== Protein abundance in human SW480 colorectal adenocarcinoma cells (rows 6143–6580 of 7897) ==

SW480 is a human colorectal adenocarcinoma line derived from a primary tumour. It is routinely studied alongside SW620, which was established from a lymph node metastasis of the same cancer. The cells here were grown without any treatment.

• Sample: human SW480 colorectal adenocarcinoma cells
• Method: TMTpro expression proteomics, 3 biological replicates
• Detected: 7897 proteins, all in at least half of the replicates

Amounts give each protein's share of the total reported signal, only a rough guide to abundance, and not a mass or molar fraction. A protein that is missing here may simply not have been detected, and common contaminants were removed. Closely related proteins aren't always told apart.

USP33: 4.5 ppm; ELF2: 4.5 ppm; CDCA3: 4.5 ppm; SERGEF: 4.5 ppm; XPA: 4.5 ppm; PDSS1: 4.5 ppm; KLF3: 4.5 ppm; PIGG: 4.5 ppm; IP6K1: 4.5 ppm; HAUS5: 4.5 ppm; SLC30A5: 4.5 ppm; AHDC1: 4.5 ppm; METTL17: 4.5 ppm.
SMPD2: 4.5 ppm; TTC13: 4.5 ppm; TMEM17: 4.5 ppm; HASPIN: 4.5 ppm; FEM1A: 4.5 ppm; CAPN5: 4.5 ppm; PPTC7: 4.5 ppm; IRF2: 4.5 ppm; KDM3A: 4.5 ppm; AKIRIN2: 4.5 ppm; DERL1: 4.5 ppm; CWC25: 4.4 ppm; RPS6KA4: 4.4 ppm.
DDX19B: 4.4 ppm; PYCARD: 4.4 ppm; MELTF: 4.4 ppm; ABAT: 4.4 ppm; BICD1: 4.4 ppm; TRAF3IP1: 4.4 ppm; MPP1: 4.4 ppm; SIGIRR: 4.4 ppm; CHD3: 4.4 ppm; VEZF1: 4.4 ppm; MARF1: 4.4 ppm; RFX5: 4.4 ppm; PIGX: 4.4 ppm.
TANK: 4.4 ppm; UBE2D2: 4.4 ppm; ACBD6: 4.4 ppm; PRMT6: 4.4 ppm; NFX1: 4.4 ppm; MICALL2: 4.4 ppm; TMEM106B: 4.4 ppm; DROSHA: 4.4 ppm; ISCA2: 4.4 ppm; VLDLR: 4.4 ppm; TBPL1: 4.4 ppm; KXD1: 4.4 ppm; THAP11: 4.4 ppm.
TFPT: 4.4 ppm; MSRB2: 4.4 ppm; PYGO2: 4.4 ppm; POTEKP: 4.4 ppm; WASL: 4.4 ppm; ITM2C: 4.4 ppm; SAMD9: 4.4 ppm; SURF4: 4.4 ppm; SPOP: 4.4 ppm; SCD5: 4.4 ppm; PIGK: 4.4 ppm; SERINC1: 4.4 ppm; CEBPZOS: 4.4 ppm.
UPRT: 4.4 ppm; PIAS2: 4.3 ppm; PRELID3B: 4.3 ppm; MBIP: 4.3 ppm; METTL18: 4.3 ppm; SLC25A40: 4.3 ppm; ELF1: 4.3 ppm; ALPG: 4.3 ppm; RBKS: 4.3 ppm; RPP21: 4.3 ppm; BTBD1: 4.3 ppm; CHD9: 4.3 ppm; KLRG2: 4.3 ppm.
USF1: 4.3 ppm; RHOF: 4.3 ppm; RASA2: 4.3 ppm; SEC14L1: 4.3 ppm; STARD4: 4.3 ppm; DSCC1: 4.3 ppm; ITGA5: 4.3 ppm; LRRC20: 4.3 ppm; ADAT2: 4.3 ppm; TGFBR1: 4.3 ppm; CBR3: 4.3 ppm; LZTS2: 4.3 ppm; ABCB8: 4.3 ppm.
INPP5B: 4.3 ppm; CPNE7: 4.3 ppm; WASF3: 4.3 ppm; UBAP1: 4.3 ppm; CENPS: 4.3 ppm; DIS3L: 4.2 ppm; NELL2: 4.2 ppm; ZFX: 4.2 ppm; ITPKA: 4.2 ppm; ESRRG: 4.2 ppm; DESI1: 4.2 ppm; MAN1A2: 4.2 ppm; AP3S2: 4.2 ppm.
ZNF281: 4.2 ppm; IGSF8: 4.2 ppm; MIEN1: 4.2 ppm; CPNE2: 4.2 ppm; TCEAL1: 4.2 ppm; RAB3IP: 4.2 ppm; PPP1R3D: 4.2 ppm; ZBTB2: 4.2 ppm; FAM241A: 4.2 ppm; MEX3A: 4.2 ppm; STBD1: 4.2 ppm; PROS1: 4.2 ppm; FGD3: 4.2 ppm.
KLC3: 4.2 ppm; PEX16: 4.2 ppm; SLC20A2: 4.2 ppm; ARPP19: 4.2 ppm; LPGAT1: 4.2 ppm; B4GALT1: 4.2 ppm; MNX1: 4.2 ppm; ASPM: 4.2 ppm; PTP4A1: 4.2 ppm; BSDC1: 4.2 ppm; IRF6: 4.1 ppm; PISD: 4.1 ppm; ARL2BP: 4.1 ppm.
NBEAL2: 4.1 ppm; TMOD2: 4.1 ppm; AHNAK2: 4.1 ppm; ASB3: 4.1 ppm; CYP27A1: 4.1 ppm; LRFN4: 4.1 ppm; CDH13: 4.1 ppm; SEC22A: 4.1 ppm; NRF1: 4.1 ppm; BMP7: 4.1 ppm; EPC2: 4.1 ppm; MIS18BP1: 4.1 ppm; RBFOX2: 4.1 ppm.
GORAB: 4.1 ppm; RFXAP: 4.1 ppm; SBF2: 4.1 ppm; NEIL2: 4.1 ppm; FBXW9: 4.1 ppm; POMGNT1: 4.1 ppm; TENT2: 4.1 ppm; RBP7: 4.1 ppm; LRRC8E: 4.1 ppm; GNB3: 4.1 ppm; ETFRF1: 4.1 ppm; REEP6: 4.1 ppm; GGT7: 4.1 ppm.
PPP2R2D: 4.1 ppm; PITX1: 4.1 ppm; COMMD5: 4.1 ppm; PARP4: 4.1 ppm; MTERF1: 4.1 ppm; TAOK2: 4.1 ppm; MCF2L: 4.1 ppm; CDH11: 4 ppm; CDK16: 4 ppm; TMED8: 4 ppm; C16orf87: 4 ppm; GBA2: 4 ppm; PALM: 4 ppm.
LMF2: 4 ppm; EXTL2: 4 ppm; GTPBP2: 4 ppm; ABCC5: 4 ppm; COL6A1: 4 ppm; DVL3: 4 ppm; PCGF6: 4 ppm; ANGEL1: 4 ppm; FAM118A: 4 ppm; SLC17A5: 4 ppm; ZFYVE9: 4 ppm; GNPTAB: 4 ppm; CENPN: 4 ppm.
CTNNBIP1: 4 ppm; RNF41: 4 ppm; B4GALT5: 4 ppm; TMEM131: 4 ppm; AGFG2: 4 ppm; ZNF580: 4 ppm; RCOR2: 4 ppm; LAMC2: 4 ppm; MED11: 4 ppm; EAPP: 3.9 ppm; RAD51C: 3.9 ppm; SH3RF1: 3.9 ppm; IFIH1: 3.9 ppm.
PLEKHJ1: 3.9 ppm; EPS8L1: 3.9 ppm; ANKH: 3.9 ppm; ICMT: 3.9 ppm; NPRL3: 3.9 ppm; ANAPC16: 3.9 ppm; JAGN1: 3.9 ppm; ERF: 3.9 ppm; SH3BP5L: 3.9 ppm; DAB2: 3.9 ppm; ABLIM3: 3.9 ppm; FAHD2B: 3.9 ppm; ITPKC: 3.9 ppm.
DTD2: 3.9 ppm; RCN3: 3.9 ppm; KALRN: 3.9 ppm; SLC9A7: 3.9 ppm; MED31: 3.9 ppm; FAM83F: 3.9 ppm; DVL1: 3.9 ppm; LRIF1: 3.9 ppm; MSLN: 3.9 ppm; TAOK3: 3.9 ppm; CSPP1: 3.9 ppm; RBM4B: 3.9 ppm; HPS5: 3.8 ppm.
ERBB2: 3.8 ppm; RIN1: 3.8 ppm; ZBTB20: 3.8 ppm; MRNIP: 3.8 ppm; DCLK1: 3.8 ppm; MAP2K6: 3.8 ppm; OIP5: 3.8 ppm; PDCD7: 3.8 ppm; BCAS3: 3.8 ppm; AP5Z1: 3.8 ppm; RMI1: 3.8 ppm; REV3L: 3.8 ppm; PLEKHA4: 3.8 ppm.
FAM221A: 3.8 ppm; MCFD2: 3.8 ppm; SPAG1: 3.8 ppm; CHTF8: 3.8 ppm; RNF13: 3.8 ppm; CEP72: 3.8 ppm; C1orf50: 3.8 ppm; ZNF43: 3.8 ppm; AKAP10: 3.8 ppm; ZCCHC7: 3.8 ppm; ALKBH2: 3.8 ppm; MSMO1: 3.8 ppm; ANKIB1: 3.7 ppm.
TMEM9B: 3.7 ppm; KCTD2: 3.7 ppm; N4BP2: 3.7 ppm; S100A8: 3.7 ppm; UQCC4: 3.7 ppm; SP6: 3.7 ppm; PI4K2B: 3.7 ppm; SHPRH: 3.7 ppm; GPN2: 3.7 ppm; MUS81: 3.7 ppm; SLC38A9: 3.7 ppm; MTHFS: 3.7 ppm; ZNF738: 3.7 ppm.
FUNDC1: 3.7 ppm; CDKN2B: 3.7 ppm; GSTCD: 3.7 ppm; VHL: 3.7 ppm; EDRF1: 3.7 ppm; CDR2L: 3.7 ppm; UBASH3B: 3.7 ppm; CAMK1: 3.7 ppm; RWDD2B: 3.7 ppm; VGLL4: 3.7 ppm; SPRYD3: 3.7 ppm; R3HCC1L: 3.7 ppm; AGGF1: 3.6 ppm.
CEMIP: 3.6 ppm; POLE2: 3.6 ppm; ITPR1: 3.6 ppm; AMACR: 3.6 ppm; CDCA7L: 3.6 ppm; PARP12: 3.6 ppm; CCDC9B: 3.6 ppm; NXT1: 3.6 ppm; UBN1: 3.6 ppm; ZFYVE21: 3.6 ppm; HSD11B2: 3.6 ppm; MFSD9: 3.6 ppm; MLX: 3.6 ppm.
AP5S1: 3.6 ppm; SHROOM2: 3.6 ppm; ZMAT5: 3.6 ppm; VAMP2: 3.6 ppm; COMMD10: 3.6 ppm; BCL2L12: 3.6 ppm; SLC9A1: 3.6 ppm; WDR54: 3.6 ppm; ARHGAP25: 3.6 ppm; ARID3B: 3.6 ppm; SLC25A15: 3.6 ppm; SLC25A25: 3.6 ppm; TLE5: 3.6 ppm.
ANKRD39: 3.6 ppm; ARF3: 3.6 ppm; ERN1: 3.5 ppm; PPIC: 3.5 ppm; CHD6: 3.5 ppm; EFNB2: 3.5 ppm; PDE8A: 3.5 ppm; CDC45: 3.5 ppm; DCAF12: 3.5 ppm; HSP90AA4P: 3.5 ppm; SETMAR: 3.5 ppm; ZNF749: 3.5 ppm; ATPSCKMT: 3.5 ppm.
ZNF668: 3.5 ppm; PEX7: 3.5 ppm; KLHL13: 3.5 ppm; RAC3: 3.5 ppm; HOXB7: 3.5 ppm; CDC42EP3: 3.5 ppm; CBX2: 3.5 ppm; ERCC8: 3.5 ppm; DOCK1: 3.5 ppm; SCAI: 3.5 ppm; SEPTIN3: 3.5 ppm; KDM1B: 3.5 ppm; FANCA: 3.5 ppm.
GALNT3: 3.5 ppm; ZNF48: 3.4 ppm; VKORC1: 3.4 ppm; SUMO3: 3.4 ppm; WRN: 3.4 ppm; PTPN3: 3.4 ppm; AHR: 3.4 ppm; TPRG1L: 3.4 ppm; TXNDC15: 3.4 ppm; B3GALT6: 3.4 ppm; MT1E: 3.4 ppm; ALKBH1: 3.4 ppm; FAM117B: 3.4 ppm.
SARDH: 3.4 ppm; CLSTN1: 3.4 ppm; BAHD1: 3.4 ppm; PAN3: 3.4 ppm; NKAPD1: 3.4 ppm; RAB3D: 3.4 ppm; SIRT6: 3.4 ppm; MACIR: 3.4 ppm; ATG9A: 3.4 ppm; PROM1: 3.4 ppm; RNF220: 3.4 ppm; ZNF566: 3.4 ppm; GORASP1: 3.4 ppm.
DOCK4: 3.4 ppm; SERAC1: 3.4 ppm; GPAT3: 3.4 ppm; SYTL1: 3.4 ppm; CCDC7: 3.4 ppm; ANK2: 3.3 ppm; WDR20: 3.3 ppm; RNLS: 3.3 ppm; UBTD2: 3.3 ppm; CCNDBP1: 3.3 ppm; TSPAN31: 3.3 ppm; NOTCH2: 3.3 ppm; ARHGEF10L: 3.3 ppm.
LIX1L: 3.3 ppm; NDUFV3: 3.3 ppm; ALAS1: 3.3 ppm; MSRB3: 3.3 ppm; BMI1: 3.3 ppm; SYNGR1: 3.3 ppm; BCKDK: 3.3 ppm; PIK3CA: 3.3 ppm; TUBE1: 3.3 ppm; FER: 3.3 ppm; WWC1: 3.3 ppm; AGO3: 3.3 ppm; SCNM1: 3.3 ppm.
PODXL2: 3.3 ppm; ING5: 3.3 ppm; ANAPC13: 3.3 ppm; CENPM: 3.3 ppm; TSC1: 3.3 ppm; METTL15: 3.3 ppm; TMEM63A: 3.2 ppm; FAM120B: 3.2 ppm; WLS: 3.2 ppm; PTCD2: 3.2 ppm; SRF: 3.2 ppm; FOXRED2: 3.2 ppm; PET117: 3.2 ppm.
PDZK1: 3.2 ppm; SMOX: 3.2 ppm; DHRSX: 3.2 ppm; DMTF1: 3.2 ppm; SLC25A21: 3.2 ppm; SLC9A8: 3.2 ppm; MYH8: 3.2 ppm; DNAH7: 3.2 ppm; CMTM4: 3.2 ppm; MED7: 3.2 ppm; LATS1: 3.2 ppm; KDM8: 3.2 ppm; MAPDA: 3.2 ppm.
NGRN: 3.2 ppm; ARHGDIB: 3.2 ppm; PIK3CB: 3.2 ppm; MGAT3: 3.2 ppm; C15orf39: 3.2 ppm; CSNK1E: 3.2 ppm; WWC2: 3.2 ppm; TTC21B: 3.2 ppm; SNAP25: 3.2 ppm; WRAP73: 3.2 ppm; VPS37C: 3.2 ppm; RBL1: 3.2 ppm; PTEN: 3.2 ppm.
IGFBPL1: 3.2 ppm; HMG20B: 3.2 ppm; NDUFAF6: 3.1 ppm; PKMYT1: 3.1 ppm; ZMYM1: 3.1 ppm; FRMD8: 3.1 ppm; PCGF2: 3.1 ppm; SIX4: 3.1 ppm; KCTD9: 3.1 ppm; ANKRD11: 3.1 ppm; TMEM59: 3.1 ppm; TYK2: 3.1 ppm; KLHL25: 3.1 ppm.
GPR89A: 3.1 ppm; ARRDC1: 3.1 ppm; NUDT14: 3.1 ppm; POM121: 3.1 ppm; CROT: 3.1 ppm; ZNF740: 3.1 ppm; SH2B1: 3.1 ppm; LRP5: 3.1 ppm; COA8: 3.1 ppm.